# Schizosaccharomyces pombe cdc31 (Cell division control protein 31)

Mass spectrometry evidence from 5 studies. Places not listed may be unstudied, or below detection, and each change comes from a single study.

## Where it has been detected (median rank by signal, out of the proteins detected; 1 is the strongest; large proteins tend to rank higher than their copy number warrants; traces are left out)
* cultured cells: no. 1400 of 2400 (3 studies, 1400 to 1700)

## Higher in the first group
* phosphate-free medium for 24 h vs before starvation — Schizosaccharomyces pombe whole-cell lysates — 1.7x
* phosphate starvation for 12 h vs phosphate-replete medium — culture medium of Schizosaccharomyces pombe cells grown in defined synthetic medium for 12 h — 1.8x (n=3)